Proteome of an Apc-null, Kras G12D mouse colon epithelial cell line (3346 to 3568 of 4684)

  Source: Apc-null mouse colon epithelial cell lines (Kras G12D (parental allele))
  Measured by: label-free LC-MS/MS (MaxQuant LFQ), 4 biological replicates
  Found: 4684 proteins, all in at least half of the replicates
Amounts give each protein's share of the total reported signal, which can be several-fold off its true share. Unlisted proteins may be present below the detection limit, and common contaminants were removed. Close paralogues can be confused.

| gene name | accession | protein name | amount (ppm) |
| --- | --- | --- | --- |
| Rps6kl1 | Q8R2S1 | Ribosomal protein S6 kinase-like 1 | 12 |
| Pnpla6 | Q3TRM4 | Patatin-like phospholipase domain-containing protein 6 | 12 |
| Chmp6 | P0C0A3 | Charged multivesicular body protein 6 | 12 |
| Msi2 | Q920Q6 | RNA-binding protein Musashi homolog 2 | 12 |
| Wdfy3 | Q6VNB8 | WD repeat and FYVE domain-containing protein 3 | 12 |
| Tgs1 | Q923W1 | Trimethylguanosine synthase | 12 |
| Marchf5 | Q3KNM2 | E3 ubiquitin-protein ligase MARCHF5 | 12 |
| Srgap2 | Q91Z67 | SLIT-ROBO Rho GTPase-activating protein 2 | 12 |
| Plscr3 | Q9JIZ9 | Phospholipid scramblase 3 | 12 |
| Nom1 | Q3UFM5 | Nucleolar MIF4G domain-containing protein 1 | 12 |
| Golt1b | Q9CR60 | Vesicle transport protein GOT1B | 12 |
| Ncaph2 | Q8BSP2 | Condensin-2 complex subunit H2 | 12 |
| Pex5 | O09012 | Peroxisomal targeting signal 1 receptor | 12 |
| Eif4enif1 | Q9EST3 | Eukaryotic translation initiation factor 4E transporter | 12 |
| Gmppa | Q922H4 | Mannose-1-phosphate guanylyltransferase regulatory subunit alpha | 12 |
| Limd1 | Q9QXD8 | LIM domain-containing protein 1 | 12 |
| Trappc5 | Q9CQA1 | Trafficking protein particle complex subunit 5 | 12 |
| Cmip | Q9D486 | C-Maf-inducing protein | 12 |
| Med27 | Q9DB40 | Mediator of RNA polymerase II transcription subunit 27 | 12 |
| Ndufa12 | Q7TMF3 | NADH dehydrogenase [ubiquinone] 1 alpha subcomplex subunit 12 | 12 |
| Dus3l | Q91XI1 | tRNA-dihydrouridine(47) synthase [NAD(P)(+)]-like | 12 |
| Nr2f6 | P43136 | Nuclear receptor subfamily 2 group F member 6 | 12 |
| Rps6kb1 | Q8BSK8 | Ribosomal protein S6 kinase beta-1 | 12 |
| Cnpy4 | Q8BQ47 | Protein canopy homolog 4 | 12 |
| Ndufa2 | Q9CQ75 | NADH dehydrogenase [ubiquinone] 1 alpha subcomplex subunit 2 | 12 |
| Kif3b/Kif3c | Q61771 | Kinesin-like protein KIF3B | 12 |
| Polr2j | O08740 | DNA-directed RNA polymerase II subunit RPB11 | 12 |
| Zdhhc13 | Q9CWU2 | Palmitoyltransferase ZDHHC13 | 12 |
| Gnpda2 | Q9CRC9 | Glucosamine-6-phosphate deaminase 2 | 12 |
| Ric8a | Q3TIR3 | Chaperone Ric-8A | 12 |
| Stxbp3 | Q60770 | Syntaxin-binding protein 3 | 12 |
| Abhd14b | Q8VCR7 | Putative protein-lysine deacylase ABHD14B | 12 |
| Pip4k2c | Q91XU3 | Phosphatidylinositol 5-phosphate 4-kinase type-2 gamma | 12 |
| Cux1 | P53564 | Homeobox protein cut-like 1 | 12 |
| Filip1l | Q6P6L0 | Filamin A-interacting protein 1-like | 12 |
| Fam83g | Q5SWY7 | Protein FAM83G | 12 |
| Tecpr1 | Q80VP0 | Tectonin beta-propeller repeat-containing protein 1 | 12 |
| Dnah8 | Q91XQ0 | Dynein axonemal heavy chain 8 | 12 |
| Relch | Q148V7 | RAB11-binding protein RELCH | 12 |
| Vamp7 | P70280 | Vesicle-associated membrane protein 7 | 12 |
| Pdhx | Q8BKZ9 | Pyruvate dehydrogenase protein X component, mitochondrial | 12 |
| Tceal9 | Q9DD24 | Transcription elongation factor A protein-like 9 | 12 |
| Esrp2 | Q8K0G8 | Epithelial splicing regulatory protein 2 | 12 |
| Atg4b | Q8BGE6 | Cysteine protease ATG4B | 12 |
| Dhcr7 | O88455 | 7-dehydrocholesterol reductase | 12 |
| Syne3 | Q4FZC9 | Nesprin-3 | 12 |
| Tapt1 | Q4VBD2 | Transmembrane anterior posterior transformation protein 1 | 12 |
| Ccnh | Q61458 | Cyclin-H | 12 |
| Cnot6l | Q8VEG6 | CCR4-NOT transcription complex subunit 6-like | 12 |
| Ca2 | P00920 | Carbonic anhydrase 2 | 12 |
| Cpne8 | Q9DC53 | Copine-8 | 12 |
| Tmem30a | Q8VEK0 | Cell cycle control protein 50A | 12 |
| Nuf2 | Q99P69 | Kinetochore protein Nuf2 | 12 |
| Ap3s1 | Q9DCR2 | AP-3 complex subunit sigma-1 | 12 |
| Coq9 | Q8K1Z0 | Ubiquinone biosynthesis protein COQ9, mitochondrial | 12 |
| Ncs1 | Q8BNY6 | Neuronal calcium sensor 1 | 12 |
| Smarcad1 | Q04692 | SWI/SNF-related matrix-associated actin-dependent regulator of chromatin subfamily A containing DEAD/H box 1 | 12 |
| Mia2 | Q91ZV0 | Melanoma inhibitory activity protein 2 | 12 |
| Rbm45 | Q8BHN5 | RNA-binding protein 45 | 12 |
| Ctdspl2 | Q8BG15 | CTD small phosphatase-like protein 2 | 12 |
| Golga4 | Q91VW5 | Golgin subfamily A member 4 | 12 |
| Abhd6 | Q8R2Y0 | Monoacylglycerol lipase ABHD6 | 12 |
| Kcmf1 | Q80UY2 | E3 ubiquitin-protein ligase KCMF1 | 12 |
| Mogs | Q80UM7 | Mannosyl-oligosaccharide glucosidase | 12 |
| Pnisr | A2AJT4 | Arginine/serine-rich protein PNISR | 12 |
| Med21 | Q9CQ39 | Mediator of RNA polymerase II transcription subunit 21 | 12 |
| Znf185 | Q62394 | Zinc finger protein 185 | 12 |
| Arfgef2 | A2A5R2 | Brefeldin A-inhibited guanine nucleotide-exchange protein 2 | 12 |
| Coil | Q5SU73 | Coilin | 12 |
| Nubp1 | Q9R060 | Cytosolic Fe-S cluster assembly factor NUBP1 | 12 |
| Smg9 | Q9DB90 | Nonsense-mediated mRNA decay factor SMG9 | 12 |
| Fcsk | Q7TMC8 | L-fucose kinase | 12 |
| Afg1l | Q3V384 | AFG1-like ATPase | 12 |
| Stat6 | P52633 | Signal transducer and transcription activator 6 | 12 |
| Enah | Q03173 | Protein enabled homolog | 12 |
| Itch | Q8C863 | E3 ubiquitin-protein ligase Itchy | 11 |
| Ppwd1 | Q8CEC6 | Peptidylprolyl isomerase domain and WD repeat-containing protein 1 | 11 |
| Cdc42bpa | Q3UU96 | Serine/threonine-protein kinase MRCK alpha | 11 |
| Map1lc3b | Q9CQV6 | Microtubule-associated protein 1 light chain 3 beta | 11 |
| Slc12a9 | Q99MR3 | Solute carrier family 12 member 9 | 11 |
| Ssna1 | Q9JJ94 | Microtubule nucleation factor SSNA1 | 11 |
| Trappc4 | Q9ES56 | Trafficking protein particle complex subunit 4 | 11 |
| Camsap3 | Q80VC9 | Calmodulin-regulated spectrin-associated protein 3 | 11 |
| Antxr2 | Q6DFX2 | Anthrax toxin receptor 2 | 11 |
| Fam76b | Q80XP8 | Protein FAM76B | 11 |
| Mea1 | Q64327 | Male-enhanced antigen 1 | 11 |
| Sccpdh | Q8R127 | Saccharopine dehydrogenase-like oxidoreductase | 11 |
| Skt | A2AQ25 | Sickle tail protein | 11 |
| Nudt3 | Q9JI46 | Diphosphoinositol polyphosphate phosphohydrolase 1 | 11 |
| Sestd1 | Q80UK0 | SEC14 domain and spectrin repeat-containing protein 1 | 11 |
| Ube2b | P63147 | Ubiquitin-conjugating enzyme E2 B | 11 |
| Selenof | Q9ERR7 | Selenoprotein F | 11 |
| Cfap298 | Q8BL95 | Cilia- and flagella-associated protein 298 | 11 |
| Akr7a2 | Q8CG76 | Aflatoxin B1 aldehyde reductase member 2 | 11 |
| Sec11c | Q9D8V7 | Signal peptidase complex catalytic subunit SEC11C | 11 |
| Chrac1 | Q9JKP8 | Chromatin accessibility complex protein 1 | 11 |
| Cnot10 | Q8BH15 | CCR4-NOT transcription complex subunit 10 | 11 |
| Faim | Q9WUD8 | Fas apoptotic inhibitory molecule 1 | 11 |
| Usp36 | B1AQJ2 | Ubiquitin carboxyl-terminal hydrolase 36 | 11 |
| Iws1 | Q8C1D8 | Protein IWS1 homolog | 11 |
| Kif3a | P28741 | Kinesin-like protein KIF3A | 11 |
| Cdkn2b | P55271 | Cyclin-dependent kinase 4 inhibitor B | 11 |
| Zbtb8os | Q505B7 | Protein archease | 11 |
| Crip2 | Q9DCT8 | Cysteine-rich protein 2 | 11 |
| Casc3 | Q8K3W3 | Protein CASC3 | 11 |
| Lrrc8a | Q80WG5 | Volume-regulated anion channel subunit LRRC8A | 11 |
| Apip | Q9WVQ5 | Methylthioribulose-1-phosphate dehydratase | 11 |
| Tor1b | Q9ER41 | Torsin-1B | 11 |
| Tango2 | P54797 | Transport and Golgi organization 2 homolog | 11 |
| Wdr70 | Q3TWF6 | WD repeat-containing protein 70 | 11 |
| Peak1 | Q69Z38 | Inactive tyrosine-protein kinase PEAK1 | 11 |
| Ndufb1 | P0DN34 | NADH dehydrogenase [ubiquinone] 1 beta subcomplex subunit 1 | 11 |
| Vps45 | P97390 | Vacuolar protein sorting-associated protein 45 | 11 |
| Nfkbib | Q60778 | NF-kappa-B inhibitor beta | 11 |
| Med16 | Q6PGF3 | Mediator of RNA polymerase II transcription subunit 16 | 11 |
| Epn3 | Q91W69 | Epsin-3 | 11 |
| Vps18 | Q8R307 | Vacuolar protein sorting-associated protein 18 homolog | 11 |
| Nelfe | P19426 | Negative elongation factor E | 11 |
| Terf2 | O35144 | Telomeric repeat-binding factor 2 | 11 |
| Eif1ad | Q3THJ3 | Probable RNA-binding protein EIF1AD | 11 |
| Tox4 | Q8BU11 | TOX high mobility group box family member 4 | 11 |
| Klhl9 | Q6ZPT1 | Kelch-like protein 9 | 11 |
| Espl1 | P60330 | Separin | 11 |
| Kdsr | Q6GV12 | 3-ketodihydrosphingosine reductase | 11 |
| Kcnk1 | O08581 | Potassium channel subfamily K member 1 | 11 |
| Npepl1 | Q6NSR8 | Probable aminopeptidase NPEPL1 | 11 |
| Tbc1d10a | P58802 | TBC1 domain family member 10A | 11 |
| Traf2 | P39429 | TNF receptor-associated factor 2 | 11 |
| Sel1l | Q9Z2G6 | Protein sel-1 homolog 1 | 11 |
| Cdkn2a | Q64364 | Tumor suppressor ARF | 11 |
| Brwd3 | A2AHJ4 | Bromodomain and WD repeat-containing protein 3 | 11 |
| Ttc9 | Q3V038 | Tetratricopeptide repeat protein 9A | 11 |
| Mon2 | Q80TL7 | Protein MON2 homolog | 11 |
| Stk39 | Q9Z1W9 | STE20/SPS1-related proline-alanine-rich protein kinase | 11 |
| Tsc22d4 | Q9EQN3 | TSC22 domain family protein 4 | 11 |
| Kif22 | Q3V300 | Kinesin-like protein KIF22 | 11 |
| Nbea | Q9EPN1 | Neurobeachin | 11 |
| Trappc11 | B2RXC1 | Trafficking protein particle complex subunit 11 | 11 |
| Dhx33 | Q80VY9 | ATP-dependent RNA helicase DHX33 | 11 |
| Cox20 | Q9D7J4 | Cytochrome c oxidase assembly protein COX20, mitochondrial | 11 |
| Atp6v0a2 | P15920 | V-type proton ATPase 116 kDa subunit a 2 | 11 |
| N4bp1 | Q6A037 | NEDD4-binding protein 1 | 11 |
| Uxs1 | Q91XL3 | UDP-glucuronic acid decarboxylase 1 | 11 |
| Gan | Q8CA72 | Gigaxonin | 11 |
| Bag4 | Q8CI61 | BAG family molecular chaperone regulator 4 | 11 |
| Mrps6 | P58064 | Small ribosomal subunit protein bS6m | 11 |
| Med17 | Q8VCD5 | Mediator of RNA polymerase II transcription subunit 17 | 11 |
| Usp34 | Q6ZQ93 | Ubiquitin carboxyl-terminal hydrolase 34 | 11 |
| Mrpl43 | Q99N89 | Large ribosomal subunit protein mL43 | 11 |
| Pcyox1l | Q8C7K6 | Prenylcysteine oxidase 1-like | 11 |
| Slc4a11 | A2AJN7 | Solute carrier family 4 member 11 | 11 |
| Luc7l2 | Q7TNC4 | Putative RNA-binding protein Luc7-like 2 | 11 |
| Rpl22l1 | Q9D7S7 | Ribosomal protein eL22-like 1 | 11 |
| Strip1 | Q8C079 | Striatin-interacting protein 1 | 11 |
| Nsun5 | Q8K4F6 | 28S rRNA (cytosine-C(5))-methyltransferase | 11 |
| Trim56 | Q80VI1 | E3 ubiquitin-protein ligase TRIM56 | 10 |
| Rpf1 | Q7TND5 | Ribosome production factor 1 | 10 |
| Ncdn | Q9Z0E0 | Neurochondrin | 10 |
| Ndrg3 | Q9QYF9 | Protein NDRG3 | 10 |
| Pik3cb | Q8BTI9 | Phosphatidylinositol 4,5-bisphosphate 3-kinase catalytic subunit beta isoform | 10 |
| Dnaaf10 | Q8BGF3 | Dynein axonemal assembly factor 10 | 10 |
| Chmp1a | Q921W0 | Charged multivesicular body protein 1a | 10 |
| Mfn1 | Q811U4 | Mitofusin-1 | 10 |
| Nck1 | Q99M51 | SH2/SH3 adapter protein Nck1 | 10 |
| Timp2 | P25785 | Metalloproteinase inhibitor 2 | 10 |
| Armt1 | A6H630 | Damage-control phosphatase ARMT1 | 10 |
| Stard10 | Q9JMD3 | START domain-containing protein 10 | 10 |
| Kif1b | Q60575 | Kinesin-like protein KIF1B | 10 |
| Appl1 | Q8K3H0 | DCC-interacting protein 13-alpha | 10 |
| Tanc1 | Q0VGY8 | Protein TANC1 | 10 |
| Ndufaf7 | Q9CWG8 | Protein arginine methyltransferase NDUFAF7, mitochondrial | 10 |
| Fhip2a | Q8CDM8 | FHF complex subunit HOOK interacting protein 2A | 10 |
| Sdhc | Q9CZB0 | Succinate dehydrogenase cytochrome b560 subunit, mitochondrial | 10 |
| Ate1 | Q9Z2A5 | Arginyl-tRNA--protein transferase 1 | 10 |
| Nt5c3b | Q3UFY7 | 7-methylguanosine phosphate-specific 5'-nucleotidase | 10 |
| Rigi | Q6Q899 | Antiviral innate immune response receptor RIG-I | 10 |
| Sec62 | Q8BU14 | Translocation protein SEC62 | 10 |
| Lamtor5 | Q9D1L9 | Ragulator complex protein LAMTOR5 | 10 |
| Cnnm4 | Q69ZF7 | Metal transporter CNNM4 | 10 |
| Smad4 | P97471 | Mothers against decapentaplegic homolog 4 | 10 |
| Cog2 | Q921L5 | Conserved oligomeric Golgi complex subunit 2 | 10 |
| Cobl | Q5NBX1 | Protein cordon-bleu | 10 |
| Mtpap | Q9D0D3 | Poly(A) RNA polymerase, mitochondrial | 10 |
| Nr2c2ap | Q3TV70 | Nuclear receptor 2C2-associated protein | 10 |
| Cox7a2 | P48771 | Cytochrome c oxidase subunit 7A2, mitochondrial | 10 |
| Sdf4 | Q61112 | 45 kDa calcium-binding protein | 10 |
| Slc1a5 | P51912 | Neutral amino acid transporter B(0) | 10 |
| Tsen34 | Q8BMZ5 | tRNA-splicing endonuclease subunit Sen34 | 10 |
| Nsd3 | Q6P2L6 | Histone-lysine N-methyltransferase NSD3 | 10 |
| Rab3gap1 | Q80UJ7 | Rab3 GTPase-activating protein catalytic subunit | 10 |
| Enpp1 | P06802 | Ectonucleotide pyrophosphatase/phosphodiesterase family member 1 | 10 |
| Acp6 | Q8BP40 | Lysophosphatidic acid phosphatase type 6 | 10 |
| Hdgfl2 | Q3UMU9 | Hepatoma-derived growth factor-related protein 2 | 10 |
| Ccnd1 | P25322 | G1/S-specific cyclin-D1 | 10 |
| Orc1 | Q9Z1N2 | Origin recognition complex subunit 1 | 10 |
| Adgre5 | Q9Z0M6 | Adhesion G protein-coupled receptor E5 | 10 |
| Spc25 | Q3UA16 | Kinetochore protein Spc25 | 10 |
| Fermt2 | Q8CIB5 | Fermitin family homolog 2 | 10 |
| Fbxw11/Btrc | Q5SRY7 | F-box/WD repeat-containing protein 11 | 10 |
| Agpat1 | O35083 | 1-acyl-sn-glycerol-3-phosphate acyltransferase alpha | 9.9 |
| Dctpp1 | Q9QY93 | dCTP pyrophosphatase 1 | 9.9 |
| Cars2 | Q8BYM8 | Probable cysteine--tRNA ligase, mitochondrial | 9.9 |
| Il1rn | P25085 | Interleukin-1 receptor antagonist protein | 9.9 |
| Terf2ip | Q91VL8 | Telomeric repeat-binding factor 2-interacting protein 1 | 9.9 |
| Ldah | Q8BVA5 | Lipid droplet-associated hydrolase | 9.9 |
| Mtrr | Q8C1A3 | Methionine synthase reductase | 9.9 |
| Coprs | Q9CQ13 | Coordinator of PRMT5 and differentiation stimulator | 9.8 |
| Ly75 | Q60767 | Lymphocyte antigen 75 | 9.8 |
| Zyg11b | Q3UFS0 | Protein zyg-11 homolog B | 9.8 |
| Polr1h | Q791N7 | DNA-directed RNA polymerase I subunit RPA12 | 9.8 |
| Pals1 | Q9JLB2 | Protein PALS1 | 9.8 |
| Cnot3 | Q8K0V4 | CCR4-NOT transcription complex subunit 3 | 9.8 |
| Hspa13 | Q8BM72 | Heat shock 70 kDa protein 13 | 9.7 |
| Ptgr3 | Q8BGC4 | Prostaglandin reductase-3 | 9.7 |
| Abhd17b | Q7M759 | Alpha/beta hydrolase domain-containing protein 17B | 9.7 |
| Gins4 | Q99LZ3 | DNA replication complex GINS protein SLD5 | 9.7 |
| Gtpbp10 | Q8K013 | GTP-binding protein 10 | 9.7 |
| Sdf2 | Q9DCT5 | Stromal cell-derived factor 2 | 9.7 |
| Mgst3 | Q9CPU4 | Glutathione S-transferase 3, mitochondrial | 9.7 |
| Cep43 | Q66JX5 | Centrosomal protein 43 | 9.7 |
| Cers2 | Q924Z4 | Ceramide synthase 2 | 9.7 |
| Trmt1l | A2RSY6 | tRNA (guanine(27)-N(2))-dimethyltransferase | 9.7 |
| Tpbg | Q9Z0L0 | Trophoblast glycoprotein | 9.7 |